Protein abundance in wild-type Staphylococcus aureus after three days in acidic DMEM [1-264 of 1321]

Wild-type Staphylococcus aureus was held for three days in DMEM cell-culture medium acidified to pH 5.5, a stress meant to mimic conditions bacteria meet inside host cells and abscesses. Whole-cell protein extracts were digested and measured by label-free mass spectrometry. The study examined how Ser/Thr phosphorylation shapes growth recovery and antibiotic persistence after such stress.

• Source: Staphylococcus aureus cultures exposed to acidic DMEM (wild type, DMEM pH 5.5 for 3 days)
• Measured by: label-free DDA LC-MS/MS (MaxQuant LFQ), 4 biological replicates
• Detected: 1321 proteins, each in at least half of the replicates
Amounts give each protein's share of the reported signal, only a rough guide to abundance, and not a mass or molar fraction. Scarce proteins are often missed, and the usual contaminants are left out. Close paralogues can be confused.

Elongation factor Tu (tuf): 63000 ppm; Elongation factor G (fusA): 21000 ppm; Enolase (eno): 16000 ppm; Pyruvate dehydrogenase complex, E1 component, pyruvate dehydrogenase beta subunit, putative (SAOUHSC_01041): 16000 ppm; Glyceraldehyde-3-phosphate dehydrogenase (SAOUHSC_00795): 15000 ppm; Alkaline shock protein 23 (asp23): 13000 ppm; Chaperone protein DnaK (dnaK): 11000 ppm; Pyruvate kinase (pyk): 11000 ppm.
Large ribosomal subunit protein uL5 (rplE): 10000 ppm; Trigger factor (tig): 10000 ppm; Dihydrolipoamide acetyltransferase component of pyruvate dehydrogenase complex (SAOUHSC_01042): 9600 ppm; Inosine-5'-monophosphate dehydrogenase (guaB): 9600 ppm; Phosphoglycerate kinase (pgk): 9000 ppm; DNA-directed RNA polymerase subunit beta' (rpoC): 8600 ppm; Pyruvate carboxylase (SAOUHSC_01064): 8500 ppm; Dihydrolipoyl dehydrogenase (SAOUHSC_01043): 8200 ppm.
Small ribosomal subunit protein uS3 (rpsC): 7700 ppm; Alkyl hydroperoxide reductase C (ahpC): 7300 ppm; Alcohol dehydrogenase (adh): 7200 ppm; Pyruvate oxidase, putative (SAOUHSC_02849): 6900 ppm; DNA-directed RNA polymerase subunit beta (rpoB): 6800 ppm; Pyruvate dehydrogenase E1 component subunit alpha (pdhA): 6400 ppm; ABC transporter, substrate-binding protein, putative (SAOUHSC_00634): 6400 ppm; Glutamine synthetase (SAOUHSC_01287): 6100 ppm.
Fructose-bisphosphate aldolase class 1 (fda): 6100 ppm; Triosephosphate isomerase (tpiA): 5900 ppm; Aspartyl/glutamyl-tRNA(Asn/Gln) amidotransferase subunit B (gatB): 5900 ppm; Probable malate:quinone oxidoreductase (mqo): 5900 ppm; Formate acetyltransferase (pflB): 5800 ppm; Transketolase (SAOUHSC_01337): 5700 ppm; Acetate kinase (ackA): 5600 ppm; ATP synthase subunit beta (atpD): 5500 ppm.
Glycine--tRNA ligase (glyQS): 5400 ppm; Cysteine synthase (SAOUHSC_00488): 5300 ppm; Pyrimidine-nucleoside phosphorylase (pdp): 5200 ppm; Translation initiation factor IF-2 (infB): 5100 ppm; 30S ribosomal protein S1 (SAOUHSC_01493): 5100 ppm; ATP synthase subunit alpha (atpA): 5100 ppm; Threonine--tRNA ligase (thrS): 5000 ppm; 50S ribosomal protein L25 (rplY): 4900 ppm.
Large ribosomal subunit protein uL1 (rplA): 4900 ppm; Fructose-1,6-bisphosphate aldolase (SAOUHSC_02366): 4800 ppm; ATP-dependent Clp protease ATP-binding subunit ClpC (clpC): 4800 ppm; Small ribosomal subunit protein uS2 (rpsB): 4600 ppm; Cell division protein FtsZ (ftsZ): 4500 ppm; 1-pyrroline-5-carboxylate dehydrogenase (rocA): 4400 ppm; Ornithine aminotransferase (rocD): 4300 ppm; UPF0478 protein SAOUHSC_01855 (SAOUHSC_01855): 4300 ppm.
Succinate--CoA ligase [ADP-forming] subunit beta (sucC): 4300 ppm; Large ribosomal subunit protein uL3 (rplC): 4100 ppm; Adenylosuccinate lyase (purB): 4100 ppm; Probable manganese-dependent inorganic pyrophosphatase (ppaC): 4000 ppm; L-lactate dehydrogenase 1 (ldh1): 4000 ppm; Large ribosomal subunit protein uL6 (rplF): 3900 ppm; Glucosamine-6-phosphate isomerase (SAOUHSC_01987): 3900 ppm; Large ribosomal subunit protein uL10 (rplJ): 3800 ppm.
Small ribosomal subunit protein uS5 (rpsE): 3800 ppm; DNA-directed RNA polymerase subunit alpha (rpoA): 3700 ppm; Chaperonin GroEL (groEL): 3700 ppm; Elongation factor Ts (tsf): 3700 ppm; Large ribosomal subunit protein uL14 (rplN): 3500 ppm; Glutamyl-tRNA(Gln) amidotransferase subunit A (gatA): 3400 ppm; Formate--tetrahydrofolate ligase (fhs): 3400 ppm; Lysine--tRNA ligase (lysS): 3300 ppm.
Isoleucine--tRNA ligase (ileS): 3200 ppm; Type II NADH:quinone oxidoreductase (SAOUHSC_00878): 3200 ppm; Large ribosomal subunit protein uL4 (rplD): 3100 ppm; Serine--tRNA ligase (serS): 3100 ppm; 6-phosphogluconate dehydrogenase, decarboxylating (SAOUHSC_01605): 3000 ppm; Large ribosomal subunit protein uL2 (rplB): 3000 ppm; Transcriptional regulator SarA (sarA): 2900 ppm; Pyridoxal 5'-phosphate synthase subunit PdxS (pdxS): 2900 ppm.
Uracil phosphoribosyltransferase (upp): 2900 ppm; Uncharacterized protein SAOUHSC_00906 (SAOUHSC_00906): 2900 ppm; 1,4-dihydroxy-2-naphthoyl-CoA synthase (menB): 2900 ppm; Chaperone protein ClpB (clpB): 2800 ppm; Branched-chain-amino-acid aminotransferase (SAOUHSC_00536): 2800 ppm; Large ribosomal subunit protein uL13 (rplM): 2800 ppm; Putative dipeptidase SAOUHSC_01868 (SAOUHSC_01868): 2800 ppm; Phosphoenolpyruvate-protein phosphotransferase (SAOUHSC_01029): 2700 ppm.
Foldase protein PrsA (prsA): 2700 ppm; Putative universal stress protein SAOUHSC_01819 (SAOUHSC_01819): 2600 ppm; S-ribosylhomocysteine lyase (luxS): 2600 ppm; HTH-type transcriptional regulator SarR (sarR): 2600 ppm; Protein translocase subunit SecA 1 (secA1): 2600 ppm; DNA-binding protein HU, putative (SAOUHSC_01490): 2600 ppm; Methionine--tRNA ligase (metG): 2600 ppm; 3-oxoacyl-[acyl-carrier-protein] reductase (SAOUHSC_01199): 2600 ppm.
CTP synthase (pyrG): 2500 ppm; Thiol peroxidase (tpx): 2500 ppm; Small ribosomal subunit protein uS13 (rpsM): 2500 ppm; Aerobic glycerol-3-phosphate dehydrogenase (glpD): 2500 ppm; Large ribosomal subunit protein bL19 (rplS): 2500 ppm; Arginine deiminase (arcA): 2500 ppm; S-adenosylmethionine synthase (metK): 2400 ppm; Alanine--tRNA ligase (alaS): 2400 ppm.
Ribonuclease J 1 (rnj1): 2400 ppm; Phosphate acetyltransferase (SAOUHSC_00574): 2300 ppm; Small ribosomal subunit protein uS8 (rpsH): 2300 ppm; Global transcriptional regulator CodY (codY): 2300 ppm; Malate dehydrogenase (oxaloacetate-decarboxylating) (SAOUHSC_01810): 2300 ppm; Flotillin-like protein FloA (floA): 2300 ppm; ATP-dependent zinc metalloprotease FtsH (ftsH): 2300 ppm; Alkaline shock response membrane anchor protein AmaP (SAOUHSC_02443): 2300 ppm.
Large ribosomal subunit protein uL11 (rplK): 2200 ppm; Glutamine--fructose-6-phosphate aminotransferase [isomerizing] (glmS): 2200 ppm; Phosphoglucosamine mutase (glmM): 2200 ppm; Asparagine--tRNA ligase (asnS): 2200 ppm; Phosphotransferase system enzyme IIA, putative (SAOUHSC_01430): 2200 ppm; Ribonucleoside-diphosphate reductase (SAOUHSC_00742): 2200 ppm; Large ribosomal subunit protein bL21 (rplU): 2200 ppm; D-lactate dehydrogenase (SAOUHSC_02830): 2100 ppm.
Oligoendopeptidase F (SAOUHSC_00937): 2100 ppm; Large ribosomal subunit protein uL18 (rplR): 2100 ppm; L-lactate dehydrogenase 2 (ldh2): 2100 ppm; Bifunctional protein FolD (folD): 2100 ppm; Uncharacterized protein SAOUHSC_01193 (SAOUHSC_01193): 2100 ppm; Usp domain-containing protein (SAOUHSC_01814): 2100 ppm; Putative aldehyde dehydrogenase AldA (aldA): 2100 ppm; Transcription termination/antitermination protein NusA (nusA): 2000 ppm.
Succinate--CoA ligase (sucD): 2000 ppm; 2,3-bisphosphoglycerate-independent phosphoglycerate mutase (gpmI): 2000 ppm; Catalase (katA): 2000 ppm; Probable quinol oxidase subunit 2 (qoxA): 2000 ppm; Carbamoyl phosphate synthase large chain (carB): 2000 ppm; Proline--tRNA ligase (proS): 2000 ppm; Valine--tRNA ligase (valS): 2000 ppm; Alkyl hydroperoxide reductase subunit F (ahpF): 2000 ppm.
Small ribosomal subunit protein bS6 (rpsF): 2000 ppm; Aspartate--tRNA ligase (aspS): 1900 ppm; Putative aldehyde dehydrogenase (SAOUHSC_02363): 1900 ppm; Nitric oxide dioxygenase (SAOUHSC_00204): 1900 ppm; Septation ring formation regulator EzrA (ezrA): 1900 ppm; Cell division protein FtsA (ftsA): 1800 ppm; Glutamate dehydrogenase (SAOUHSC_00895): 1800 ppm; Ribosome-binding ATPase YchF (ychF): 1800 ppm.
Cold shock protein CspA (cspA): 1800 ppm; Polyribonucleotide nucleotidyltransferase (pnp): 1800 ppm; Bifunctional autolysin (atl): 1800 ppm; Phosphopentomutase (deoB): 1800 ppm; ATP-dependent Clp protease ATP-binding subunit ClpL (clpL): 1800 ppm; Isocitrate dehydrogenase (SAOUHSC_01801): 1800 ppm; Large ribosomal subunit protein uL23 (rplW): 1700 ppm; Tyrosine--tRNA ligase (tyrS): 1700 ppm.
Glucose-6-phosphate isomerase (pgi): 1700 ppm; Protein RecA (recA): 1700 ppm; Bacterial non-heme ferritin (ftnA): 1600 ppm; Thioredoxin reductase (SAOUHSC_00785): 1600 ppm; Serine hydroxymethyltransferase (glyA): 1600 ppm; ABC transporter, ATP-binding protein, putative (SAOUHSC_01392): 1600 ppm; Acetoin(diacetyl) reductase (SAOUHSC_00086): 1600 ppm; Putative 2-hydroxyacid dehydrogenase SAOUHSC_02577 (SAOUHSC_02577): 1600 ppm.
Acyl carrier protein (acpP): 1600 ppm; Thioredoxin (trxA): 1600 ppm; Large ribosomal subunit protein bL31B (rpmE2): 1600 ppm; Transaldolase (SAOUHSC_01901): 1600 ppm; ATP-dependent 6-phosphofructokinase (pfkA): 1600 ppm; Arginine--tRNA ligase (argS): 1600 ppm; Putative pyridoxal phosphate-dependent acyltransferase (SAOUHSC_00532): 1600 ppm; GMP synthase [glutamine-hydrolyzing] (guaA): 1600 ppm.
Bifunctional purine biosynthesis protein PurH (purH): 1500 ppm; Adenylate kinase (adk): 1500 ppm; Phosphoenolpyruvate carboxykinase (ATP) (pckA): 1500 ppm; HMG-CoA synthase, putative (SAOUHSC_02860): 1500 ppm; Acyl-CoA synthetase (SAOUHSC_00144): 1500 ppm; 3-oxoacyl-[acyl-carrier-protein] synthase 2 (SAOUHSC_00921): 1500 ppm; L-threonine dehydratase catabolic TdcB (tdcB): 1500 ppm; GTP-binding protein TypA, putative (SAOUHSC_01058): 1500 ppm.
Phosphomethylpyrimidine kinase (SAOUHSC_00562): 1500 ppm; ATP-dependent Clp protease ATP-binding subunit ClpX (clpX): 1500 ppm; Small ribosomal subunit protein uS7 (rpsG): 1500 ppm; Superoxide dismutase [Mn] 1 (sodA): 1500 ppm; Aminomethyltransferase (gcvT): 1400 ppm; Succinate dehydrogenase, flavoprotein chain TC0881, putative (SAOUHSC_01104): 1400 ppm; D-alanine--D-alanyl carrier protein ligase (dltA): 1400 ppm; ATP-dependent Clp protease proteolytic subunit (clpP): 1400 ppm.
Ribonuclease J 2 (rnj2): 1400 ppm; Glutamate--tRNA ligase (gltX): 1400 ppm; Large ribosomal subunit protein uL29 (rpmC): 1400 ppm; Staphylococcal secretory antigen ssaA2 (ssaA2): 1400 ppm; Glycerol kinase (glpK): 1300 ppm; DEAD-box ATP-dependent RNA helicase CshA (cshA): 1300 ppm; HIT domain-containing protein (SAOUHSC_01968): 1300 ppm; UDP-N-acetylglucosamine 1-carboxyvinyltransferase (murA): 1300 ppm.
Phosphoribosylformylglycinamidine synthase subunit PurL (purL): 1300 ppm; Alanine dehydrogenase 1 (ald1): 1300 ppm; 2-oxoglutarate dehydrogenase E1 component (odhA): 1300 ppm; Small ribosomal subunit protein uS4 (rpsD): 1300 ppm; Adenylosuccinate synthetase (purA): 1300 ppm; Histidine-containing protein (SAOUHSC_01028): 1300 ppm; Ribonucleoside-diphosphate reductase (SAOUHSC_00743): 1300 ppm; Transcription termination/antitermination protein NusG (nusG): 1300 ppm.
Probable quinol oxidase subunit 1 (qoxB): 1300 ppm; ABC transporter, ATP-binding protein, putative (SAOUHSC_00847): 1300 ppm; Peptide methionine sulfoxide reductase MsrB (msrB): 1300 ppm; Large ribosomal subunit protein uL15 (rplO): 1200 ppm; Argininosuccinate synthase (argG): 1200 ppm; Chorismate mutase domain-containing protein (SAOUHSC_01852): 1200 ppm; Probable glycine dehydrogenase (decarboxylating) subunit 2 (gcvPB): 1200 ppm; Putative phosphoesterase SAOUHSC_00951 (SAOUHSC_00951): 1200 ppm.
Aminopeptidase PepS, putative (SAOUHSC_02092): 1200 ppm; Nitroreductase domain-containing protein (SAOUHSC_02258): 1200 ppm; HTH-type transcriptional regulator MgrA (mgrA): 1200 ppm; Catabolite control protein A (SAOUHSC_01850): 1200 ppm; Ribosome hibernation promotion factor (hpf): 1200 ppm; Peptide deformylase (def): 1200 ppm; DUF697 domain-containing protein (SAOUHSC_01027): 1200 ppm; DNA polymerase I (polA): 1100 ppm.
Phenylalanine--tRNA ligase beta subunit (pheT): 1100 ppm; Large ribosomal subunit protein bL12 (rplL): 1100 ppm; 5-methyltetrahydropteroyltriglutamate--homocysteine methyltransferase (metE): 1100 ppm; Glucose-6-phosphate 1-dehydrogenase (zwf): 1100 ppm; Glutamate-1-semialdehyde 2,1-aminomutase 1 (hemL1): 1100 ppm; D-alanine--D-alanine ligase (ddl): 1100 ppm; Uncharacterized hydrolase SAOUHSC_02900 (SAOUHSC_02900): 1100 ppm; UPF0342 protein SAOUHSC_01977 (SAOUHSC_01977): 1100 ppm.
Malonyl CoA-acyl carrier protein transacylase (SAOUHSC_01198): 1100 ppm; Probable transcriptional regulatory protein SAOUHSC_00675 (SAOUHSC_00675): 1100 ppm; Alanine dehydrogenase 2 (ald2): 1100 ppm; 2,3-bisphosphoglycerate-dependent phosphoglycerate mutase (gpmA): 1100 ppm; Beta sliding clamp (SAOUHSC_00002): 1100 ppm; Small ribosomal subunit protein uS12 (rpsL): 1100 ppm; PTS system glucose-specific EIICBA component (ptsG): 1000 ppm; Phosphoribosylaminoimidazole-succinocarboxamide synthase (purC): 1000 ppm.
Glycosyltransferase family 2 protein (SAOUHSC_00228): 1000 ppm; Ferritin domain-containing protein (SAOUHSC_02381): 1000 ppm; DNA gyrase subunit A (gyrA): 1000 ppm; DNA gyrase subunit B (gyrB): 1000 ppm; Elongation factor 4 (lepA): 990 ppm; Fe-S cluster assembly protein SufD (SAOUHSC_00848): 990 ppm; Iron-sulphur subunit of succinate dehydrogenase, putative (SAOUHSC_01105): 980 ppm; Ribitol-5-phosphate cytidylyltransferase 1 (tarI): 980 ppm.
Ribose-phosphate pyrophosphokinase (prs): 970 ppm; Small ribosomal subunit protein bS16 (rpsP): 960 ppm; UPF0337 protein SAOUHSC_00845 (SAOUHSC_00845): 960 ppm; tRNA-binding domain-containing protein (SAOUHSC_01858): 960 ppm; Chromosomal replication initiator protein DnaA (dnaA): 950 ppm; HTH-type transcriptional regulator SarS (sarS): 920 ppm; D-alanine aminotransferase (SAOUHSC_01867): 910 ppm; Transcriptional regulatory protein SrrA (srrA): 910 ppm.
Probable DNA-directed RNA polymerase subunit delta (rpoE): 900 ppm; ATP-dependent protease ATPase subunit HslU (hslU): 900 ppm; RNA polymerase sigma factor SigA (sigA): 900 ppm; NERD domain-containing protein (SAOUHSC_01908): 890 ppm; GTPase Obg (obg): 890 ppm; Acyl-CoA synthetase (SAOUHSC_02929): 890 ppm; GTPase Der (der): 890 ppm; Glutamate-1-semialdehyde 2,1-aminomutase 2 (hemL2): 880 ppm.
Oligopeptide ABC transporter, substrate-binding protein, putative (SAOUHSC_00927): 870 ppm; Uridylate kinase (pyrH): 860 ppm; Leucine--tRNA ligase (leuS): 860 ppm; Ribonuclease R (rnr): 860 ppm; Histidine--tRNA ligase (hisS): 850 ppm; Phosphoribosylamine--glycine ligase (purD): 840 ppm; Enoyl-[acyl-carrier-protein] reductase [NADPH] FabI (fabI): 840 ppm; Lipoate--protein ligase (SAOUHSC_00963): 840 ppm.
Uncharacterized protein SAOUHSC_02013 (SAOUHSC_02013): 840 ppm; Purine nucleoside phosphorylase DeoD-type (deoD): 840 ppm; Large ribosomal subunit protein uL22 (rplV): 840 ppm; PepSY domain-containing protein (SAOUHSC_00356): 830 ppm; GMP reductase (guaC): 830 ppm; Oligopeptide ABC transporter, ATP-binding protein, putative (SAOUHSC_00926): 820 ppm; AAA_27 domain-containing protein (SAOUHSC_01974): 820 ppm; Thioredoxin family protein (SAOUHSC_02150): 820 ppm.

Translation elongation factors Tu and G lead the list, followed by glycolytic enzymes (enolase, glyceraldehyde-3-phosphate dehydrogenase, pyruvate kinase) and subunits of the pyruvate dehydrogenase complex. The stress protein Asp23 also ranks among the most abundant proteins. Values are each protein's share of the total measured protein intensity, not absolute amounts.